**I79_019581 – Pre-mRNA 3'-end-processing factor FIP1, Cricetulus griseus**

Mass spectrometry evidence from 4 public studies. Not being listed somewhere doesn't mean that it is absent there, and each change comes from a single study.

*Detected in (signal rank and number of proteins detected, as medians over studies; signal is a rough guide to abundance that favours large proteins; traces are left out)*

- V79 cells: #1200 of 2200 (1 study)
- CHO-K1 cells: #2000 of 4400 (3 studies, 1700 to 2400)
- CHO-K1GS cells: #2200 of 4700 (1 study)